**WDR44 (WD repeat-containing protein 44), Bos taurus**

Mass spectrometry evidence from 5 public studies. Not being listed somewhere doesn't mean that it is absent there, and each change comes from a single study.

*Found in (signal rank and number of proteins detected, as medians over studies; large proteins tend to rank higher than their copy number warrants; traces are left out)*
* arcuate nucleus — #660 of 4300 (1 study)
* MDBK cells — #810 of 3100 (1 study)
* MDBK cells (Bos taurus with Caprine alphaherpesvirus 1) — #840 of 3100 (1 study)
* testis — #1900 of 4400 (1 study)
* granulosa cells — #2100 of 4100 (1 study)
* anterior pituitary — #2200 of 3800 (1 study)